Title: 4-Pyridoxic acid O-glucoside

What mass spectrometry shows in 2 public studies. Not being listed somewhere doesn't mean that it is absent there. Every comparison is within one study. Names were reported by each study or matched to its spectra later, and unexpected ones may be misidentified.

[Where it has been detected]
• mother bulb (Corydalis yanhusuo): 1 study
• son bulb (Corydalis yanhusuo): 1 study
• fruit (Eriobotrya japonica): 1 study

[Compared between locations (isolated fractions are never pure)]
• son bulb vs mother bulb, expansion period, in Corydalis yanhusuo: 2.4× lower (n=3)